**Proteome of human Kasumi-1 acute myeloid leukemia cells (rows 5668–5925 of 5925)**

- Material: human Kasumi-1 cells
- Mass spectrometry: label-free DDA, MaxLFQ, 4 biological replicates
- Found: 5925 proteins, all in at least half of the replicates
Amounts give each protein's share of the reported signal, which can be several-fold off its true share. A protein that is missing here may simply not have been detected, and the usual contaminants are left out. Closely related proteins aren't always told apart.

| Rank | Gene | Accession | Name | Share (ppm) | Found in |
| --- | --- | --- | --- | --- | --- |
| 5668 | PLTP | P55058 | Phospholipid transfer protein | 2.9 | 2/4 |
| 5669 | HNRNPLL | Q8WVV9 | Heterogeneous nuclear ribonucleoprotein L-like | 2.9 | 2/4 |
| 5670 | TIMP1 | P01033 | Metalloproteinase inhibitor 1 | 2.8 | 3/4 |
| 5671 | TNFRSF1A | P19438 | Tumor necrosis factor receptor superfamily member 1A | 2.8 | 2/4 |
| 5672 | JMJD4 | Q9H9V9 | 2-oxoglutarate and iron-dependent oxygenase JMJD4 | 2.8 | 4/4 |
| 5673 | VMA12 | Q8N511 | Vacuolar ATPase assembly protein VMA12 | 2.8 | 2/4 |
| 5674 | DPH6 | Q7L8W6 | Diphthine--ammonia ligase | 2.8 | 3/4 |
| 5675 | MTERF3 | Q96E29 | Transcription termination factor 3, mitochondrial | 2.8 | 3/4 |
| 5676 | MOB2 | Q70IA6 | MOB kinase activator 2 | 2.8 | 2/4 |
| 5677 | SLC25A33 | Q9BSK2 | Solute carrier family 25 member 33 | 2.8 | 4/4 |
| 5678 | RAB33B | Q9H082 | Ras-related protein Rab-33B | 2.8 | 4/4 |
| 5679 | LPGAT1 | Q92604 | Acyl-CoA:lysophosphatidylglycerol acyltransferase 1 | 2.8 | 4/4 |
| 5680 | PKNOX1 | P55347 | Homeobox protein PKNOX1 | 2.8 | 3/4 |
| 5681 | MEIS1 | O00470 | Homeobox protein Meis1 | 2.8 | 4/4 |
| 5682 | SRR | Q9GZT4 | Serine racemase | 2.8 | 4/4 |
| 5683 | MYO1E | Q12965 | Unconventional myosin-Ie | 2.8 | 2/4 |
| 5684 | FLNC | Q14315 | Filamin-C | 2.8 | 2/4 |
| 5685 | ZNF280D | Q6N043 | Zinc finger protein 280D | 2.8 | 3/4 |
| 5686 | ABITRAM | Q9NX38 | Protein Abitram | 2.8 | 3/4 |
| 5687 | PALM2AKAP2 | Q9Y2D5 | PALM2-AKAP2 fusion protein | 2.8 | 2/4 |
| 5688 | ZNF430 | Q9H8G1 | Zinc finger protein 430 | 2.8 | 4/4 |
| 5689 | LRATD2 | Q96KN1 | Protein LRATD2 | 2.8 | 2/4 |
| 5690 | TUBGCP6 | Q96RT7 | Gamma-tubulin complex component 6 | 2.7 | 2/4 |
| 5691 | HIGD1A | Q9Y241 | HIG1 domain family member 1A, mitochondrial | 2.7 | 2/4 |
| 5692 | IP6K1 | Q92551 | Inositol hexakisphosphate kinase 1 | 2.7 | 4/4 |
| 5693 | AUH | Q13825 | Methylglutaconyl-CoA hydratase, mitochondrial | 2.7 | 2/4 |
| 5694 | PARP10 | Q53GL7 | Protein mono-ADP-ribosyltransferase PARP10 | 2.7 | 3/4 |
| 5695 | TIFA | Q96CG3 | TRAF-interacting protein with FHA domain-containing protein A | 2.7 | 3/4 |
| 5696 | HAL | P42357 | Histidine ammonia-lyase | 2.7 | 2/4 |
| 5697 | DPP8 | Q6V1X1 | Dipeptidyl peptidase 8 | 2.7 | 2/4 |
| 5698 | SEPSECS | Q9HD40 | O-phosphoseryl-tRNA(Sec) selenium transferase | 2.7 | 2/4 |
| 5699 | TMEM245 | Q9H330 | Transmembrane protein 245 | 2.7 | 2/4 |
| 5700 | SLC2A5 | P22732 | Solute carrier family 2, facilitated glucose transporter member 5 | 2.6 | 2/4 |
| 5701 | FAM83D | Q9H4H8 | Protein FAM83D | 2.6 | 3/4 |
| 5702 | LIN54 | Q6MZP7 | Protein lin-54 homolog | 2.6 | 3/4 |
| 5703 | ZFTRAF1 | P0DTL6 | Zinc finger TRAF-type-containing protein 1 | 2.6 | 3/4 |
| 5704 | MEF2C | Q06413 | Myocyte-specific enhancer factor 2C | 2.6 | 2/4 |
| 5705 | CES3 | Q6UWW8 | Carboxylesterase 3 | 2.6 | 2/4 |
| 5706 | FAM3A | P98173 | Protein FAM3A | 2.6 | 2/4 |
| 5707 | POMGNT2 | Q8NAT1 | Protein O-linked-mannose beta-1,4-N-acetylglucosaminyltransferase 2 | 2.6 | 3/4 |
| 5708 | LPP | Q93052 | Lipoma-preferred partner | 2.6 | 3/4 |
| 5709 | FUT4 | P22083 | Alpha-(1,3)-fucosyltransferase 4 | 2.6 | 3/4 |
| 5710 | SLC30A5 | Q8TAD4 | Proton-coupled zinc antiporter SLC30A5 | 2.6 | 3/4 |
| 5711 | RBM18 | Q96H35 | Probable RNA-binding protein 18 | 2.5 | 2/4 |
| 5712 | TRIP10 | Q15642 | Cdc42-interacting protein 4 | 2.5 | 3/4 |
| 5713 | SUV39H2 | Q9H5I1 | Histone-lysine N-methyltransferase SUV39H2 | 2.5 | 2/4 |
| 5714 | ADD2 | P35612 | Beta-adducin | 2.5 | 3/4 |
| 5715 | CRIPT | Q9P021 | Cysteine-rich PDZ-binding protein | 2.5 | 2/4 |
| 5716 | NTAQ1 | Q96HA8 | Protein N-terminal glutamine amidohydrolase | 2.5 | 3/4 |
| 5717 | DNMT3B | Q9UBC3 | DNA (cytosine-5)-methyltransferase 3B | 2.5 | 2/4 |
| 5718 | STX10 | O60499 | Syntaxin-10 | 2.5 | 2/4 |
| 5719 | CHTF8 | P0CG13 | Chromosome transmission fidelity protein 8 homolog | 2.5 | 3/4 |
| 5720 | PLCL2 | Q9UPR0 | Inactive phospholipase C-like protein 2 | 2.5 | 2/4 |
| 5721 | RTN4IP1 | Q8WWV3 | NAD(P)H oxidoreductase RTN4IP1, mitochondrial | 2.5 | 2/4 |
| 5722 | ABHD6 | Q9BV23 | Monoacylglycerol lipase ABHD6 | 2.5 | 3/4 |
| 5723 | ATF6B | Q99941 | Cyclic AMP-dependent transcription factor ATF-6 beta | 2.5 | 2/4 |
| 5724 | UBA7 | P41226 | Ubiquitin-like modifier-activating enzyme 7 | 2.5 | 3/4 |
| 5725 | RCHY1 | Q96PM5 | RING finger and CHY zinc finger domain-containing protein 1 | 2.4 | 2/4 |
| 5726 | DHRS13 | Q6UX07 | Dehydrogenase/reductase SDR family member 13 | 2.4 | 4/4 |
| 5727 | CD69 | Q07108 | Early activation antigen CD69 | 2.4 | 2/4 |
| 5728 | WASHC2C | Q9Y4E1 | WASH complex subunit 2C | 2.4 | 3/4 |
| 5729 | PHC3 | Q8NDX5 | Polyhomeotic-like protein 3 | 2.4 | 3/4 |
| 5730 | CNPY4 | Q8N129 | Protein canopy homolog 4 | 2.4 | 2/4 |
| 5731 | CHSY1 | Q86X52 | Chondroitin sulfate synthase 1 | 2.4 | 4/4 |
| 5732 | DNAJB4 | Q9UDY4 | DnaJ homolog subfamily B member 4 | 2.4 | 4/4 |
| 5733 | ANKZF1 | Q9H8Y5 | tRNA endonuclease ANKZF1 | 2.4 | 2/4 |
| 5734 | PSMG3 | Q9BT73 | Proteasome assembly chaperone 3 | 2.4 | 2/4 |
| 5735 | USP1 | O94782 | Ubiquitin carboxyl-terminal hydrolase 1 | 2.4 | 2/4 |
| 5736 | ULK3 | Q6PHR2 | Serine/threonine-protein kinase ULK3 | 2.3 | 2/4 |
| 5737 | SUPT7L | O94864 | STAGA complex 65 subunit gamma | 2.3 | 2/4 |
| 5738 | TOR2A | Q5JU69 | Torsin-2A | 2.3 | 3/4 |
| 5739 | FBXL19 | Q6PCT2 | F-box/LRR-repeat protein 19 | 2.3 | 3/4 |
| 5740 | KLHL11 | Q9NVR0 | Kelch-like protein 11 | 2.3 | 2/4 |
| 5741 | MFSD12 | Q6NUT3 | Major facilitator superfamily domain-containing protein 12 | 2.3 | 3/4 |
| 5742 | NPR3 | P17342 | Atrial natriuretic peptide receptor 3 | 2.3 | 3/4 |
| 5743 | RAB20 | Q9NX57 | Ras-related protein Rab-20 | 2.3 | 2/4 |
| 5744 | MT-ND1 | P03886 | NADH-ubiquinone oxidoreductase chain 1 | 2.3 | 2/4 |
| 5745 | NDUFAF5 | Q5TEU4 | Arginine-hydroxylase NDUFAF5, mitochondrial | 2.3 | 3/4 |
| 5746 | ITFG1 | Q8TB96 | T-cell immunomodulatory protein | 2.3 | 3/4 |
| 5747 | GPATCH2L | Q9NWQ4 | G patch domain-containing protein 2-like | 2.3 | 3/4 |
| 5748 | KNSTRN | Q9Y448 | Small kinetochore-associated protein | 2.3 | 2/4 |
| 5749 | MLLT3 | P42568 | Protein AF-9 | 2.3 | 3/4 |
| 5750 | TRPM2 | O94759 | Transient receptor potential cation channel subfamily M member 2 | 2.2 | 2/4 |
| 5751 | SLC30A6 | Q6NXT4 | Zinc transporter 6 | 2.2 | 2/4 |
| 5752 | CERS4 | Q9HA82 | Ceramide synthase 4 | 2.2 | 3/4 |
| 5753 | ROBO2 | Q9HCK4 | Roundabout homolog 2 | 2.2 | 2/4 |
| 5754 | ST18 | O60284 | Suppression of tumorigenicity 18 protein | 2.2 | 2/4 |
| 5755 | MAN2B2 | Q9Y2E5 | Epididymis-specific alpha-mannosidase | 2.2 | 2/4 |
| 5756 | RAD54B | Q9Y620 | DNA repair and recombination protein RAD54B | 2.2 | 2/4 |
| 5757 | KDM4A | O75164 | Lysine-specific demethylase 4A | 2.2 | 2/4 |
| 5758 | CNOT6 | Q9ULM6 | CCR4-NOT transcription complex subunit 6 | 2.2 | 4/4 |
| 5759 | FDX1 | P10109 | Adrenodoxin, mitochondrial | 2.2 | 2/4 |
| 5760 | INPP4A | Q96PE3 | Inositol polyphosphate-4-phosphatase type I A | 2.2 | 2/4 |
| 5761 | JARID2 | Q92833 | Protein Jumonji | 2.2 | 2/4 |
| 5762 | FASTKD3 | Q14CZ7 | FAST kinase domain-containing protein 3, mitochondrial | 2.2 | 2/4 |
| 5763 | CD68 | P34810 | Macrosialin | 2.2 | 2/4 |
| 5764 | XRCC3 | O43542 | DNA repair protein XRCC3 | 2.2 | 3/4 |
| 5765 | AP4M1 | O00189 | AP-4 complex subunit mu-1 | 2.2 | 3/4 |
| 5766 | FUCA2 | Q9BTY2 | Plasma alpha-L-fucosidase | 2.1 | 2/4 |
| 5767 | ZNHIT3 | Q15649 | Zinc finger HIT domain-containing protein 3 | 2.1 | 2/4 |
| 5768 | SCRN1 | Q12765 | Secernin-1 | 2.1 | 2/4 |
| 5769 | MTMR1 | Q13613 | Phosphatidylinositol-3-phosphate phosphatase MTMR1 | 2.1 | 2/4 |
| 5770 | TBXAS1 | P24557 | Thromboxane-A synthase | 2.1 | 2/4 |
| 5771 | MTHFR | P42898 | Methylenetetrahydrofolate reductase (NADPH) | 2.1 | 2/4 |
| 5772 | CCDC61 | Q9Y6R9 | Centrosomal protein CCDC61 | 2.1 | 3/4 |
| 5773 | TRPT1 | Q86TN4 | tRNA 2'-phosphotransferase 1 | 2.1 | 2/4 |
| 5774 | B3GLCT | Q6Y288 | Beta-1,3-glucosyltransferase | 2.1 | 2/4 |
| 5775 | GFER | P55789 | FAD-linked sulfhydryl oxidase ALR | 2.1 | 2/4 |
| 5776 | NAA30 | Q147X3 | N-alpha-acetyltransferase 30 | 2.1 | 2/4 |
| 5777 | TARS3 | A2RTX5 | Threonine--tRNA ligase 2, cytoplasmic | 2.1 | 2/4 |
| 5778 | MLXIP | Q9HAP2 | MLX-interacting protein | 2.1 | 2/4 |
| 5779 | MICAL3 | Q7RTP6 | [F-actin]-monooxygenase MICAL3 | 2.1 | 2/4 |
| 5780 | RBM23 | Q86U06 | Probable RNA-binding protein 23 | 2.1 | 3/4 |
| 5781 | PHF23 | Q9BUL5 | PHD finger protein 23 | 2.1 | 2/4 |
| 5782 | ST6GAL1 | P15907 | Beta-galactoside alpha-2,6-sialyltransferase 1 | 2.1 | 4/4 |
| 5783 | HCK | P08631 | Tyrosine-protein kinase HCK | 2.1 | 2/4 |
| 5784 | MID1IP1 | Q9NPA3 | Mid1-interacting protein 1 | 2.1 | 2/4 |
| 5785 | TIMM17A | Q99595 | Mitochondrial import inner membrane translocase subunit Tim17-A | 2 | 2/4 |
| 5786 | CENPU | Q71F23 | Centromere protein U | 2 | 2/4 |
| 5787 | SNX4 | O95219 | Sorting nexin-4 | 2 | 3/4 |
| 5788 | PDLIM2 | Q96JY6 | PDZ and LIM domain protein 2 | 2 | 2/4 |
| 5789 | EXOG | Q9Y2C4 | Nuclease EXOG, mitochondrial | 2 | 3/4 |
| 5790 | GPAT2 | Q6NUI2 | Glycerol-3-phosphate acyltransferase 2, mitochondrial | 2 | 3/4 |
| 5791 | ASB6 | Q9NWX5 | Ankyrin repeat and SOCS box protein 6 | 2 | 3/4 |
| 5792 | OSBPL5 | Q9H0X9 | Oxysterol-binding protein-related protein 5 | 2 | 2/4 |
| 5793 | MCRIP2 | Q9BUT9 | MAPK regulated corepressor interacting protein 2 | 2 | 2/4 |
| 5794 | DESI1 | Q6ICB0 | Desumoylating isopeptidase 1 | 2 | 2/4 |
| 5795 | ANAPC10 | Q9UM13 | Anaphase-promoting complex subunit 10 | 1.9 | 2/4 |
| 5796 | TRAPPC6B | Q86SZ2 | Trafficking protein particle complex subunit 6B | 1.9 | 2/4 |
| 5797 | WWP2 | O00308 | NEDD4-like E3 ubiquitin-protein ligase WWP2 | 1.9 | 2/4 |
| 5798 | TBC1D17 | Q9HA65 | TBC1 domain family member 17 | 1.9 | 2/4 |
| 5799 | GALNT6 | Q8NCL4 | Polypeptide N-acetylgalactosaminyltransferase 6 | 1.9 | 2/4 |
| 5800 | TSPAN14 | Q8NG11 | Tetraspanin-14 | 1.9 | 2/4 |
| 5801 | TRAPPC2/TRAPPC2B | P0DI81 | Trafficking protein particle complex subunit 2 | 1.9 | 4/4 |
| 5802 | SLC44A1 | Q8WWI5 | Choline transporter-like protein 1 | 1.9 | 2/4 |
| 5803 | EXTL2 | Q9UBQ6 | Exostosin-like 2 | 1.9 | 2/4 |
| 5804 | ZNF768 | Q9H5H4 | Zinc finger protein 768 | 1.8 | 2/4 |
| 5805 | ZNF385A | Q96PM9 | Zinc finger protein 385A | 1.8 | 3/4 |
| 5806 | RC3H1 | Q5TC82 | Roquin-1 | 1.8 | 2/4 |
| 5807 | NAT1 | P18440 | Arylamine N-acetyltransferase 1 | 1.8 | 2/4 |
| 5808 | PIGN | O95427 | GPI ethanolamine phosphate transferase 1 | 1.8 | 2/4 |
| 5809 | MLLT6 | P55198 | Protein AF-17 | 1.8 | 2/4 |
| 5810 | MAP3K2 | Q9Y2U5 | Mitogen-activated protein kinase kinase kinase 2 | 1.8 | 2/4 |
| 5811 | VPS37B | Q9H9H4 | Vacuolar protein sorting-associated protein 37B | 1.8 | 2/4 |
| 5812 | ATR | Q13535 | Serine/threonine-protein kinase ATR | 1.8 | 2/4 |
| 5813 | OCRL | Q01968 | Inositol polyphosphate 5-phosphatase OCRL | 1.8 | 2/4 |
| 5814 | DLL3 | Q9NYJ7 | Delta-like protein 3 | 1.8 | 2/4 |
| 5815 | WDR59 | Q6PJI9 | GATOR2 complex protein WDR59 | 1.8 | 2/4 |
| 5816 | SLC39A6 | Q13433 | Zinc transporter ZIP6 | 1.8 | 2/4 |
| 5817 | PRKD3 | O94806 | Serine/threonine-protein kinase D3 | 1.8 | 2/4 |
| 5818 | OSBPL2 | Q9H1P3 | Oxysterol-binding protein-related protein 2 | 1.8 | 2/4 |
| 5819 | GNPTAB | Q3T906 | N-acetylglucosamine-1-phosphotransferase subunits alpha/beta | 1.8 | 2/4 |
| 5820 | VCPKMT | Q9H867 | Protein N-lysine methyltransferase METTL21D | 1.7 | 3/4 |
| 5821 | PEX26 | Q7Z412 | Peroxisome assembly protein 26 | 1.7 | 2/4 |
| 5822 | TAB2 | Q9NYJ8 | TGF-beta-activated kinase 1 and MAP3K7-binding protein 2 | 1.7 | 2/4 |
| 5823 | RNF13 | O43567 | E3 ubiquitin-protein ligase RNF13 | 1.7 | 2/4 |
| 5824 | HIP1 | O00291 | Huntingtin-interacting protein 1 | 1.7 | 4/4 |
| 5825 | MOCS2 | O96007 | Molybdopterin synthase catalytic subunit | 1.7 | 2/4 |
| 5826 | MLX | Q9UH92 | Max-like protein X | 1.7 | 4/4 |
| 5827 | RNASEL | Q05823 | 2-5A-dependent ribonuclease | 1.7 | 2/4 |
| 5828 | ICAM2 | P13598 | Intercellular adhesion molecule 2 | 1.7 | 2/4 |
| 5829 | IGF2 | P01344 | Insulin-like growth factor 2 | 1.7 | 2/4 |
| 5830 | FAM120B | Q96EK7 | Constitutive coactivator of peroxisome proliferator-activated receptor gamma | 1.7 | 2/4 |
| 5831 | PTPN9 | P43378 | Tyrosine-protein phosphatase non-receptor type 9 | 1.7 | 2/4 |
| 5832 | NT5DC3 | Q86UY8 | 5'-nucleotidase domain-containing protein 3 | 1.7 | 2/4 |
| 5833 | XPA | P23025 | DNA repair protein complementing XP-A cells | 1.7 | 2/4 |
| 5834 | RABL2B/RABL2A | Q9UNT1 | Rab-like protein 2B | 1.7 | 2/4 |
| 5835 | TMTC3 | Q6ZXV5 | Protein O-mannosyl-transferase TMTC3 | 1.7 | 2/4 |
| 5836 | NKAPD1 | Q6ZUT1 | Uncharacterized protein NKAPD1 | 1.7 | 2/4 |
| 5837 | TM2D3 | Q9BRN9 | TM2 domain-containing protein 3 | 1.7 | 2/4 |
| 5838 | MALT1 | Q9UDY8 | Mucosa-associated lymphoid tissue lymphoma translocation protein 1 | 1.6 | 2/4 |
| 5839 | GIGYF1 | O75420 | GRB10-interacting GYF protein 1 | 1.6 | 2/4 |
| 5840 | PNPLA2 | Q96AD5 | Patatin-like phospholipase domain-containing protein 2 | 1.6 | 2/4 |
| 5841 | SAMD9 | Q5K651 | Sterile alpha motif domain-containing protein 9 | 1.6 | 2/4 |
| 5842 | KYAT1 | Q16773 | Kynurenine--oxoglutarate transaminase 1 | 1.6 | 2/4 |
| 5843 | CYFIP2 | Q96F07 | Cytoplasmic FMR1-interacting protein 2 | 1.6 | 3/4 |
| 5844 | NFATC2IP | Q8NCF5 | NFATC2-interacting protein | 1.6 | 2/4 |
| 5845 | BORCS5 | Q969J3 | BLOC-1-related complex subunit 5 | 1.6 | 2/4 |
| 5846 | ZFYVE16 | Q7Z3T8 | Zinc finger FYVE domain-containing protein 16 | 1.6 | 2/4 |
| 5847 | TFPT | P0C1Z6 | TCF3 fusion partner | 1.6 | 2/4 |
| 5848 | POLR1H | Q9P1U0 | DNA-directed RNA polymerase I subunit RPA12 | 1.6 | 2/4 |
| 5849 | NFYB | P25208 | Nuclear transcription factor Y subunit beta | 1.5 | 2/4 |
| 5850 | PASK | Q96RG2 | PAS domain-containing serine/threonine-protein kinase | 1.5 | 2/4 |
| 5851 | YPEL5 | P62699 | Protein yippee-like 5 | 1.5 | 2/4 |
| 5852 | TDRD7 | Q8NHU6 | Tudor domain-containing protein 7 | 1.5 | 2/4 |
| 5853 | TMEM222 | Q9H0R3 | Transmembrane protein 222 | 1.5 | 2/4 |
| 5854 | SLC16A10 | Q8TF71 | Monocarboxylate transporter 10 | 1.5 | 2/4 |
| 5855 | BTD | P43251 | Biotinidase | 1.5 | 2/4 |
| 5856 | TNRC18 | O15417 | Trinucleotide repeat-containing gene 18 protein | 1.5 | 2/4 |
| 5857 | LGALSL | Q3ZCW2 | Galectin-related protein | 1.5 | 2/4 |
| 5858 | EDEM1 | Q92611 | ER degradation-enhancing alpha-mannosidase-like protein 1 | 1.5 | 2/4 |
| 5859 | ALG10/ALG10B | Q5BKT4 | Dol-P-Glc:Glc(2)Man(9)GlcNAc(2)-PP-Dol alpha-1,2-glucosyltransferase | 1.5 | 2/4 |
| 5860 | PKMYT1 | Q99640 | Membrane-associated tyrosine- and threonine-specific cdc2-inhibitory kinase | 1.5 | 2/4 |
| 5861 | HEMK2 | Q9Y5N5 | Methyltransferase HEMK2 | 1.5 | 4/4 |
| 5862 | TMC6 | Q7Z403 | Transmembrane channel-like protein 6 | 1.5 | 2/4 |
| 5863 | FBXL12 | Q9NXK8 | F-box/LRR-repeat protein 12 | 1.5 | 2/4 |
| 5864 | WDTC1 | Q8N5D0 | WD and tetratricopeptide repeats protein 1 | 1.5 | 2/4 |
| 5865 | RNFT1 | Q5M7Z0 | E3 ubiquitin-protein ligase RNFT1 | 1.5 | 2/4 |
| 5866 | RAVER2 | Q9HCJ3 | Ribonucleoprotein PTB-binding 2 | 1.5 | 2/4 |
| 5867 | COPRS | Q9NQ92 | Coordinator of PRMT5 and differentiation stimulator | 1.5 | 2/4 |
| 5868 | CD38 | P28907 | ADP-ribosyl cyclase/cyclic ADP-ribose hydrolase 1 | 1.5 | 2/4 |
| 5869 | CRTC2 | Q53ET0 | CREB-regulated transcription coactivator 2 | 1.5 | 2/4 |
| 5870 | RPAIN | Q86UA6 | RPA-interacting protein | 1.4 | 2/4 |
| 5871 | PDK2 | Q15119 | [Pyruvate dehydrogenase (acetyl-transferring)] kinase isozyme 2, mitochondrial | 1.4 | 2/4 |
| 5872 | ZZZ3 | Q8IYH5 | ZZ-type zinc finger-containing protein 3 | 1.4 | 2/4 |
| 5873 | SLC11A2 | P49281 | Natural resistance-associated macrophage protein 2 | 1.4 | 2/4 |
| 5874 | ERCC6 | Q03468 | DNA excision repair protein ERCC-6 | 1.4 | 2/4 |
| 5875 | CEP76 | Q8TAP6 | Centrosomal protein of 76 kDa | 1.4 | 2/4 |
| 5876 | ARHGEF40 | Q8TER5 | Rho guanine nucleotide exchange factor 40 | 1.4 | 2/4 |
| 5877 | MRTFB | Q9ULH7 | Myocardin-related transcription factor B | 1.4 | 2/4 |
| 5878 | RDH10 | Q8IZV5 | Retinol dehydrogenase 10 | 1.4 | 2/4 |
| 5879 | MPZL1 | O95297 | Myelin protein zero-like protein 1 | 1.4 | 2/4 |
| 5880 | SMIM15 | Q7Z3B0 | Small integral membrane protein 15 | 1.4 | 2/4 |
| 5881 | NDFIP1 | Q9BT67 | NEDD4 family-interacting protein 1 | 1.4 | 2/4 |
| 5882 | DENND4B | O75064 | DENN domain-containing protein 4B | 1.4 | 2/4 |
| 5883 | HYAL3 | O43820 | Hyaluronidase-3 | 1.3 | 2/4 |
| 5884 | AGTPBP1 | Q9UPW5 | Cytosolic carboxypeptidase 1 | 1.3 | 2/4 |
| 5885 | FOSL2 | P15408 | Fos-related antigen 2 | 1.3 | 2/4 |
| 5886 | ITGA9 | Q13797 | Integrin alpha-9 | 1.3 | 3/4 |
| 5887 | SELENON | Q9NZV5 | Selenoprotein N | 1.3 | 2/4 |
| 5888 | CAVIN1 | Q6NZI2 | Caveolae-associated protein 1 | 1.3 | 2/4 |
| 5889 | INPP5K | Q9BT40 | Inositol polyphosphate 5-phosphatase K | 1.3 | 2/4 |
| 5890 | ACP2 | P11117 | Lysosomal acid phosphatase | 1.3 | 2/4 |
| 5891 | DHRS7B | Q6IAN0 | Dehydrogenase/reductase SDR family member 7B | 1.3 | 2/4 |
| 5892 | LDLR | P01130 | Low-density lipoprotein receptor | 1.2 | 2/4 |
| 5893 | IGFBP7 | Q16270 | Insulin-like growth factor-binding protein 7 | 1.2 | 2/4 |
| 5894 | ZBTB2 | Q8N680 | Zinc finger and BTB domain-containing protein 2 | 1.2 | 2/4 |
| 5895 | METTL8 | Q9H825 | tRNA N(3)-cytidine methyltransferase METTL8, mitochondrial | 1.2 | 2/4 |
| 5896 | ZNF865 | P0CJ78 | Zinc finger protein 865 | 1.2 | 2/4 |
| 5897 | STK17B | O94768 | Serine/threonine-protein kinase 17B | 1.1 | 2/4 |
| 5898 | PSMB9 | P28065 | Proteasome subunit beta type-9 | 1.1 | 2/4 |
| 5899 | CDK17 | Q00537 | Cyclin-dependent kinase 17 | 1.1 | 2/4 |
| 5900 | IDUA | P35475 | Alpha-L-iduronidase | 1 | 2/4 |
| 5901 | CLIP2 | Q9UDT6 | CAP-Gly domain-containing linker protein 2 | 1 | 2/4 |
| 5902 | CAMK1 | Q14012 | Calcium/calmodulin-dependent protein kinase type 1 | 1 | 2/4 |
| 5903 | C15orf61 | A6NNL5 | Uncharacterized protein C15orf61 | 1 | 2/4 |
| 5904 | CLDND1 | Q9NY35 | Claudin domain-containing protein 1 | 0.97 | 2/4 |
| 5905 | CD96 | P40200 | T-cell surface protein tactile | 0.97 | 2/4 |
| 5906 | ORMDL2 | Q53FV1 | ORM1-like protein 2 | 0.95 | 2/4 |
| 5907 | ZBTB21 | Q9ULJ3 | Zinc finger and BTB domain-containing protein 21 | 0.93 | 2/4 |
| 5908 | MRPS21 | P82921 | Small ribosomal subunit protein bS21m | 0.93 | 2/4 |
| 5909 | TMLHE | Q9NVH6 | Trimethyllysine dioxygenase, mitochondrial | 0.91 | 2/4 |
| 5910 | MUS81 | Q96NY9 | Structure-specific endonuclease subunit MUS81 | 0.82 | 2/4 |
| 5911 | DVL3 | Q92997 | Segment polarity protein dishevelled homolog DVL-3 | 0.81 | 2/4 |
| 5912 | TGFBR1 | P36897 | TGF-beta receptor type-1 | 0.78 | 2/4 |
| 5913 | ALKBH6 | Q3KRA9 | Probable RNA/DNA demethylase ALKBH6 | 0.74 | 2/4 |
| 5914 | SKAP2 | O75563 | Src kinase-associated phosphoprotein 2 | 0.73 | 2/4 |
| 5915 | FBXO28 | Q9NVF7 | F-box only protein 28 | 0.72 | 2/4 |
| 5916 | AP5S1 | Q9NUS5 | AP-5 complex subunit sigma-1 | 0.71 | 2/4 |
| 5917 | ANAPC13 | Q9BS18 | Anaphase-promoting complex subunit 13 | 0.69 | 2/4 |
| 5918 | ALKBH8 | Q96BT7 | tRNA (carboxymethyluridine(34)-5-O)-methyltransferase ALKBH8 | 0.66 | 2/4 |
| 5919 | IFT20 | Q8IY31 | Intraflagellar transport protein 20 homolog | 0.66 | 2/4 |
| 5920 | BOD1 | Q96IK1 | Biorientation of chromosomes in cell division protein 1 | 0.64 | 2/4 |
| 5921 | HECA | Q9UBI9 | Headcase protein homolog | 0.6 | 2/4 |
| 5922 | CYP2U1 | Q7Z449 | Cytochrome P450 2U1 | 0.58 | 2/4 |
| 5923 | OGFRL1 | Q5TC84 | Opioid growth factor receptor-like protein 1 | 0.57 | 2/4 |
| 5924 | DXO | O77932 | Decapping and exoribonuclease protein | 0.53 | 2/4 |
| 5925 | GSE1 | Q14687 | Genetic suppressor element 1 | 0.43 | 2/4 |